## Fcf1 rRNA-processing protein (Fcf1), Rattus norvegicus

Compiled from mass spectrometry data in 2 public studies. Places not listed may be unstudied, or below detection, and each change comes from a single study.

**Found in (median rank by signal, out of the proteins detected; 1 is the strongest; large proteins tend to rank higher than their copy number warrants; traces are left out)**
• heart primordium  #2900 of 7200 (1 study)
• primitive heart tube  #3500 of 7100 (1 study)
• INS-1E cells  #7000 of 10000 (1 study)

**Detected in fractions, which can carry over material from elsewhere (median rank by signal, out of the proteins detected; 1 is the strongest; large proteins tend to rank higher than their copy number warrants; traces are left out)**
• INS-1E cells, nucleus  #2500 of 9300 (1 study)

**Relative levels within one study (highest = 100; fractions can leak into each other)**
• fractions of INS-1E cells: nucleus 100, whole 11, membranes 11

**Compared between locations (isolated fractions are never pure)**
• Rattus norvegicus INS-1E cells | nucleus vs total lysate | 8.4× higher (n=3)